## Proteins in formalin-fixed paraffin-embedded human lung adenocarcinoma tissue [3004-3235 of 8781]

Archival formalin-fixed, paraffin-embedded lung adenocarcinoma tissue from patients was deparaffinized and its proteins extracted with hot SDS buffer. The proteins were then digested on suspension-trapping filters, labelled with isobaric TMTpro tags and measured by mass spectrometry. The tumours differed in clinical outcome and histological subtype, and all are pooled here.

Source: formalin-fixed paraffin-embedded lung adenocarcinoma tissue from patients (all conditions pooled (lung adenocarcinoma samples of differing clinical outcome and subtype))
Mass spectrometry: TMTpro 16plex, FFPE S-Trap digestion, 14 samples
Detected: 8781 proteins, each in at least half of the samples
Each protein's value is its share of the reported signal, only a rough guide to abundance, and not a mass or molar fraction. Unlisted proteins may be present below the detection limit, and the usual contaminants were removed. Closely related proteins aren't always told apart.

MAD2L1, Mitotic spindle assembly checkpoint protein MAD2A [Q13257]  51 ppm
CEMIP2, Cell surface hyaluronidase CEMIP2 [Q9UHN6]  51 ppm
CYFIP2, Cytoplasmic FMR1-interacting protein 2 [Q96F07]  51 ppm
PTPRE, Receptor-type tyrosine-protein phosphatase epsilon [P23469]  51 ppm
WASH2P, WAS protein family homolog 2 [Q6VEQ5]  51 ppm
WFS1, Wolframin [O76024]  51 ppm
ARFGAP1, ADP-ribosylation factor GTPase-activating protein 1 [Q8N6T3]  51 ppm
PHLDB1, Pleckstrin homology-like domain family B member 1 [Q86UU1]  51 ppm
KIFBP, KIF-binding protein [Q96EK5]  51 ppm
PREX1, Phosphatidylinositol 3,4,5-trisphosphate-dependent Rac exchanger 1 protein [Q8TCU6]  51 ppm
WDR77, Methylosome protein WDR77 [Q9BQA1]  51 ppm
FOLR1, Folate receptor alpha [P15328]  51 ppm
DOK3, Docking protein 3 [Q7L591]  51 ppm
TRIM47, E3 ubiquitin-protein ligase TRIM47 [Q96LD4]  51 ppm
DHX8, ATP-dependent RNA helicase DHX8 [Q14562]  51 ppm
SLC25A4, ADP/ATP translocase 1 [P12235]  51 ppm
C11orf68, UPF0696 protein C11orf68 [Q9H3H3]  51 ppm
KBTBD11, Kelch repeat and BTB domain-containing protein 11 [O94819]  50 ppm
MRPL51, Large ribosomal subunit protein mL51 [Q4U2R6]  50 ppm
SLC2A3, Solute carrier family 2, facilitated glucose transporter member 3 [P11169]  50 ppm
H2AC12, Histone H2A type 1-H [Q96KK5]  50 ppm
GPD1, Glycerol-3-phosphate dehydrogenase [NAD(+)], cytoplasmic [P21695]  50 ppm
IGBP1, Immunoglobulin-binding protein 1 [P78318]  50 ppm
PEF1, Peflin [Q9UBV8]  50 ppm
BRIX1, Ribosome biogenesis protein BRX1 homolog [Q8TDN6]  50 ppm
MTARC2, Mitochondrial amidoxime reducing component 2 [Q969Z3]  50 ppm
SRBD1, S1 RNA-binding domain-containing protein 1 [Q8N5C6]  50 ppm
SYNJ1, Synaptojanin-1 [O43426]  50 ppm
PRCC, Proline-rich protein PRCC [Q92733]  50 ppm
FUT8, Alpha-(1,6)-fucosyltransferase [Q9BYC5]  50 ppm
IBA57, Iron-sulfur cluster assembly factor IBA57, mitochondrial [Q5T440]  50 ppm
PIN4, Peptidyl-prolyl cis-trans isomerase NIMA-interacting 4 [Q9Y237]  50 ppm
NEFH, Neurofilament heavy polypeptide [P12036]  50 ppm
SRSF4, Serine/arginine-rich splicing factor 4 [Q08170]  50 ppm
PIGS, GPI-anchor transamidase component PIGS [Q96S52]  50 ppm
PPP2R5A, Serine/threonine-protein phosphatase 2A 56 kDa regulatory subunit alpha isoform [Q15172]  50 ppm
ACAN, Aggrecan core protein [P16112]  50 ppm
PWP2, Periodic tryptophan protein 2 homolog [Q15269]  50 ppm
DHX57, Putative ATP-dependent RNA helicase DHX57 [Q6P158]  50 ppm
LGALS8, Galectin-8 [O00214]  50 ppm
ST14, Suppressor of tumorigenicity 14 protein [Q9Y5Y6]  50 ppm
TMEM205, Transmembrane protein 205 [Q6UW68]  50 ppm
TRMT61A, tRNA (adenine(58)-N(1))-methyltransferase catalytic subunit TRMT61A [Q96FX7]  50 ppm
MDN1, Midasin [Q9NU22]  50 ppm
GPKOW, G-patch domain and KOW motifs-containing protein [Q92917]  50 ppm
LRSAM1, E3 ubiquitin-protein ligase LRSAM1 [Q6UWE0]  50 ppm
STK39, STE20/SPS1-related proline-alanine-rich protein kinase [Q9UEW8]  50 ppm
MRPS2, Small ribosomal subunit protein uS2m [Q9Y399]  50 ppm
TOMM34, Mitochondrial import receptor subunit TOM34 [Q15785]  50 ppm
CNOT9, CCR4-NOT transcription complex subunit 9 [Q92600]  50 ppm
ME3, NADP-dependent malic enzyme, mitochondrial [Q16798]  50 ppm
BCAP29, B-cell receptor-associated protein 29 [Q9UHQ4]  50 ppm
FMNL2, Formin-like protein 2 [Q96PY5]  50 ppm
MRPL47, Large ribosomal subunit protein uL29m [Q9HD33]  50 ppm
RSF1, Remodeling and spacing factor 1 [Q96T23]  50 ppm
QRICH1, Transcriptional regulator QRICH1 [Q2TAL8]  50 ppm
RAPH1, Ras-associated and pleckstrin homology domains-containing protein 1 [Q70E73]  50 ppm
FOLR2, Folate receptor beta [P14207]  50 ppm
KIF21A, Kinesin-like protein KIF21A [Q7Z4S6]  50 ppm
GATAD2B, Transcriptional repressor p66-beta [Q8WXI9]  50 ppm
RPAP3, RNA polymerase II-associated protein 3 [Q9H6T3]  50 ppm
BTAF1, TATA-binding protein-associated factor 172 [O14981]  50 ppm
RAP2B, Ras-related protein Rap-2b [P61225]  50 ppm
UBFD1, Ubiquitin domain-containing protein UBFD1 [O14562]  50 ppm
MFGE8, Lactadherin [Q08431]  50 ppm
PLCH1, 1-phosphatidylinositol 4,5-bisphosphate phosphodiesterase eta-1 [Q4KWH8]  50 ppm
GTF2A2, Transcription initiation factor IIA subunit 2 [P52657]  50 ppm
STAM, Signal transducing adapter molecule 1 [Q92783]  49 ppm
XRCC4, DNA repair protein XRCC4 [Q13426]  49 ppm
TRIM16, Tripartite motif-containing protein 16 [O95361]  49 ppm
CCDC127, Coiled-coil domain-containing protein 127 [Q96BQ5]  49 ppm
HSP90AB4P, Putative heat shock protein HSP 90-beta 4 [Q58FF6]  49 ppm
CSRP2, Cysteine and glycine-rich protein 2 [Q16527]  49 ppm
COG7, Conserved oligomeric Golgi complex subunit 7 [P83436]  49 ppm
C4B, Complement C4-B [P0C0L5]  49 ppm
VAV2, Guanine nucleotide exchange factor VAV2 [P52735]  49 ppm
GLRX, Glutaredoxin-1 [P35754]  49 ppm
HSPA12A, Heat shock 70 kDa protein 12A [O43301]  49 ppm
CAPN5, Calpain-5 [O15484]  49 ppm
INTS13, Integrator complex subunit 13 [Q9NVM9]  49 ppm
MRPS18B, Small ribosomal subunit protein mS40 [Q9Y676]  49 ppm
TBK1, Serine/threonine-protein kinase TBK1 [Q9UHD2]  49 ppm
CD9, CD9 antigen [P21926]  49 ppm
POLR2C, DNA-directed RNA polymerase II subunit RPB3 [P19387]  49 ppm
MRPL20, Large ribosomal subunit protein bL20m [Q9BYC9]  49 ppm
TMEM30A, Cell cycle control protein 50A [Q9NV96]  49 ppm
TOR4A, Torsin-4A [Q9NXH8]  49 ppm
ACADS, Short-chain specific acyl-CoA dehydrogenase, mitochondrial [P16219]  49 ppm
RAB32, Ras-related protein Rab-32 [Q13637]  49 ppm
DNAJC19, Mitochondrial import inner membrane translocase subunit TIM14 [Q96DA6]  49 ppm
FCER1G, High affinity immunoglobulin epsilon receptor subunit gamma [P30273]  49 ppm
EXOSC2, Exosome complex component RRP4 [Q13868]  49 ppm
AQP1, Aquaporin-1 [P29972]  49 ppm
NF1, Neurofibromin [P21359]  49 ppm
UQCC2, Ubiquinol-cytochrome c reductase complex assembly factor 2 [Q9BRT2]  49 ppm
UBE2V1, Ubiquitin-conjugating enzyme E2 variant 1 [Q13404]  49 ppm
DDX50, ATP-dependent RNA helicase DDX50 [Q9BQ39]  49 ppm
CILP, Cartilage intermediate layer protein 1 [O75339]  49 ppm, detected in 11 of 14
SYPL1, Synaptophysin-like protein 1 [Q16563]  49 ppm
RRAS2, Ras-related protein R-Ras2 [P62070]  49 ppm
FYTTD1, UAP56-interacting factor [Q96QD9]  49 ppm
TRIP13, Pachytene checkpoint protein 2 homolog [Q15645]  49 ppm
CHMP6, Charged multivesicular body protein 6 [Q96FZ7]  48 ppm
GEMIN4, Gem-associated protein 4 [P57678]  48 ppm
RAB31, Ras-related protein Rab-31 [Q13636]  48 ppm
DNAJC1, DnaJ homolog subfamily C member 1 [Q96KC8]  48 ppm
HCK, Tyrosine-protein kinase HCK [P08631]  48 ppm
MFN2, Mitofusin-2 [O95140]  48 ppm
GTF2B, Transcription initiation factor IIB [Q00403]  48 ppm
TTC27, Tetratricopeptide repeat protein 27 [Q6P3X3]  48 ppm
ANKLE2, Ankyrin repeat and LEM domain-containing protein 2 [Q86XL3]  48 ppm
GIMAP1, GTPase IMAP family member 1 [Q8WWP7]  48 ppm
TRAPPC3, Trafficking protein particle complex subunit 3 [O43617]  48 ppm
ERI3, ERI1 exoribonuclease 3 [O43414]  48 ppm
ITGA2B, Integrin alpha-IIb [P08514]  48 ppm
PREPL, Prolyl endopeptidase-like [Q4J6C6]  48 ppm
IRF2BP1, Interferon regulatory factor 2-binding protein 1 [Q8IU81]  48 ppm
BDH1, D-beta-hydroxybutyrate dehydrogenase, mitochondrial [Q02338]  48 ppm
POLR3A, DNA-directed RNA polymerase III subunit RPC1 [O14802]  48 ppm
WDFY1, WD repeat and FYVE domain-containing protein 1 [Q8IWB7]  48 ppm
PAF1, RNA polymerase II-associated factor 1 homolog [Q8N7H5]  48 ppm
ARMC8, Armadillo repeat-containing protein 8 [Q8IUR7]  48 ppm
MMP8, Neutrophil collagenase [P22894]  48 ppm
NMD3, 60S ribosomal export protein NMD3 [Q96D46]  48 ppm
ANAPC1, Anaphase-promoting complex subunit 1 [Q9H1A4]  48 ppm
FIBP, Acidic fibroblast growth factor intracellular-binding protein [O43427]  48 ppm
RPF2, Ribosome production factor 2 homolog [Q9H7B2]  48 ppm
SERPINB8, Serpin B8 [P50452]  48 ppm
FASTKD5, FAST kinase domain-containing protein 5, mitochondrial [Q7L8L6]  48 ppm
PALS2, Protein PALS2 [Q9NZW5]  48 ppm
SRCIN1, SRC kinase signaling inhibitor 1 [Q9C0H9]  48 ppm
LNPK, Endoplasmic reticulum junction formation protein lunapark [Q9C0E8]  48 ppm
SNX18, Sorting nexin-18 [Q96RF0]  48 ppm
MMP1, Interstitial collagenase [P03956]  48 ppm
PLCG1, 1-phosphatidylinositol 4,5-bisphosphate phosphodiesterase gamma-1 [P19174]  48 ppm
CGGBP1, CGG triplet repeat-binding protein 1 [Q9UFW8]  48 ppm
SGSH, N-sulphoglucosamine sulphohydrolase [P51688]  48 ppm
GALNT4, Polypeptide N-acetylgalactosaminyltransferase 4 [Q8N4A0]  48 ppm
SYVN1, E3 ubiquitin-protein ligase synoviolin [Q86TM6]  48 ppm
DGKA, Diacylglycerol kinase alpha [P23743]  48 ppm
COPZ1, Coatomer subunit zeta-1 [P61923]  48 ppm
FAM136A, Protein FAM136A [Q96C01]  48 ppm
YTHDC1, YTH domain-containing protein 1 [Q96MU7]  48 ppm
MIOS, GATOR2 complex protein MIOS [Q9NXC5]  48 ppm
SLC25A6, ADP/ATP translocase 3 [P12236]  48 ppm
NOS3, Nitric oxide synthase 3 [P29474]  47 ppm
DDX41, Probable ATP-dependent RNA helicase DDX41 [Q9UJV9]  47 ppm
IGLV2-23, Immunoglobulin lambda variable 2-23 [P01705]  47 ppm
POLR2H, DNA-directed RNA polymerases I, II, and III subunit RPABC3 [P52434]  47 ppm
NPEPL1, Probable aminopeptidase NPEPL1 [Q8NDH3]  47 ppm
SNAP29, Synaptosomal-associated protein 29 [O95721]  47 ppm
RPA2, Replication protein A 32 kDa subunit [P15927]  47 ppm
PTMA, Prothymosin alpha [P06454]  47 ppm
APOC1, Apolipoprotein C-I [P02654]  47 ppm
EFEMP2, EGF-containing fibulin-like extracellular matrix protein 2 [O95967]  47 ppm
TAOK3, Serine/threonine-protein kinase TAO3 [Q9H2K8]  47 ppm
TBC1D2, TBC1 domain family member 2A [Q9BYX2]  47 ppm
GNAQ, Guanine nucleotide-binding protein G(q) subunit alpha [P50148]  47 ppm
OCLN, Occludin [Q16625]  47 ppm
BCKDK, Branched-chain alpha-ketoacid dehydrogenase kinase [O14874]  47 ppm
NCBP3, Nuclear cap-binding protein subunit 3 [Q53F19]  47 ppm
CYBC1, Cytochrome b-245 chaperone 1 [Q9BQA9]  47 ppm
PCIF1, mRNA (2'-O-methyladenosine-N(6)-)-methyltransferase [Q9H4Z3]  47 ppm
LCMT1, Leucine carboxyl methyltransferase 1 [Q9UIC8]  47 ppm
NUDT16L1, Tudor-interacting repair regulator protein [Q9BRJ7]  47 ppm
FAF1, FAS-associated factor 1 [Q9UNN5]  47 ppm
NFYC, Nuclear transcription factor Y subunit gamma [Q13952]  47 ppm
IMP3, U3 small nucleolar ribonucleoprotein protein IMP3 [Q9NV31]  47 ppm
AAMDC, Mth938 domain-containing protein [Q9H7C9]  47 ppm
ADO, 2-aminoethanethiol dioxygenase [Q96SZ5]  47 ppm
SYNPO, Synaptopodin [Q8N3V7]  47 ppm
IFIT5, Interferon-induced protein with tetratricopeptide repeats 5 [Q13325]  47 ppm
POGLUT3, Protein O-glucosyltransferase 3 [Q7Z4H8]  47 ppm
RNASE4, Ribonuclease 4 [P34096]  47 ppm
GABARAPL2, Gamma-aminobutyric acid receptor-associated protein-like 2 [P60520]  47 ppm
FDX1, Adrenodoxin, mitochondrial [P10109]  47 ppm
CORO2A, Coronin-2A [Q92828]  47 ppm
CDK9, Cyclin-dependent kinase 9 [P50750]  47 ppm
CYB5R2, NADH-cytochrome b5 reductase 2 [Q6BCY4]  47 ppm
TRMT1L, tRNA (guanine(27)-N(2))-dimethyltransferase [Q7Z2T5]  47 ppm
CTCF, Transcriptional repressor CTCF [P49711]  47 ppm
DOCK6, Dedicator of cytokinesis protein 6 [Q96HP0]  47 ppm
EMG1, Ribosomal RNA small subunit methyltransferase NEP1 [Q92979]  47 ppm
ITGAL, Integrin alpha-L [P20701]  47 ppm
CD177, CD177 antigen [Q8N6Q3]  47 ppm
PAAF1, Proteasomal ATPase-associated factor 1 [Q9BRP4]  47 ppm
PTMS, Parathymosin [P20962]  47 ppm
BPTF, Nucleosome-remodeling factor subunit BPTF [Q12830]  47 ppm
ACOT11, Acyl-coenzyme A thioesterase 11 [Q8WXI4]  46 ppm
ATP5PF, ATP synthase peripheral stalk subunit F6, mitochondrial [P18859]  46 ppm
ALDH1L1, Cytosolic 10-formyltetrahydrofolate dehydrogenase [O75891]  46 ppm
IGFBP5, Insulin-like growth factor-binding protein 5 [P24593]  46 ppm
HSPA14, Heat shock 70 kDa protein 14 [Q0VDF9]  46 ppm
DAGLB, Diacylglycerol lipase-beta [Q8NCG7]  46 ppm
MRPL41, Large ribosomal subunit protein mL41 [Q8IXM3]  46 ppm
GSDMD, Gasdermin-D [P57764]  46 ppm
OTULIN, Ubiquitin thioesterase otulin [Q96BN8]  46 ppm
PPIL4, Peptidyl-prolyl cis-trans isomerase-like 4 [Q8WUA2]  46 ppm
ATP6V1G1, V-type proton ATPase subunit G 1 [O75348]  46 ppm
DDX54, ATP-dependent RNA helicase DDX54 [Q8TDD1]  46 ppm
SRGAP2, SLIT-ROBO Rho GTPase-activating protein 2 [O75044]  46 ppm
MAN2C1, Alpha-mannosidase 2C1 [Q9NTJ4]  46 ppm
CDKN2AIP, CDKN2A-interacting protein [Q9NXV6]  46 ppm
NUDT14, Uridine diphosphate glucose pyrophosphatase NUDT14 [O95848]  46 ppm
TJP3, Tight junction protein ZO-3 [O95049]  46 ppm
MRPL14, Large ribosomal subunit protein uL14m [Q6P1L8]  46 ppm
LRATD2, Protein LRATD2 [Q96KN1]  46 ppm
LMOD1, Leiomodin-1 [P29536]  46 ppm
GNE, Bifunctional UDP-N-acetylglucosamine 2-epimerase/N-acetylmannosamine kinase [Q9Y223]  46 ppm
ATL2, Atlastin-2 [Q8NHH9]  46 ppm
TOR1A, Torsin-1A [O14656]  46 ppm
CRLF1, Cytokine receptor-like factor 1 [O75462]  46 ppm
TMPO, Lamina-associated polypeptide 2, isoform alpha [P42166]  46 ppm
CWC15, Spliceosome-associated protein CWC15 homolog [Q9P013]  46 ppm
GHDC, GH3 domain-containing protein [Q8N2G8]  46 ppm
SERF2, Small EDRK-rich factor 2 [P84101]  46 ppm
CDA, Cytidine deaminase [P32320]  46 ppm
NUMB, Protein numb homolog [P49757]  46 ppm
SHOC2, Leucine-rich repeat protein SHOC-2 [Q9UQ13]  46 ppm
GNG12, Guanine nucleotide-binding protein G(I)/G(S)/G(O) subunit gamma-12 [Q9UBI6]  46 ppm
DTD1, D-aminoacyl-tRNA deacylase 1 [Q8TEA8]  46 ppm
RIPK1, Receptor-interacting serine/threonine-protein kinase 1 [Q13546]  46 ppm
ARG1, Arginase-1 [P05089]  46 ppm
PEX14, Peroxisomal membrane protein PEX14 [O75381]  46 ppm
AGR3, Anterior gradient protein 3 [Q8TD06]  46 ppm
SRP19, Signal recognition particle 19 kDa protein [P09132]  46 ppm
GNG5, Guanine nucleotide-binding protein G(I)/G(S)/G(O) subunit gamma-5 [P63218]  46 ppm
STRIP1, Striatin-interacting protein 1 [Q5VSL9]  46 ppm
NUP37, Nucleoporin Nup37 [Q8NFH4]  46 ppm
NENF, Neudesin [Q9UMX5]  45 ppm
FHL2, Four and a half LIM domains protein 2 [Q14192]  45 ppm
LARP4, La-related protein 4 [Q71RC2]  45 ppm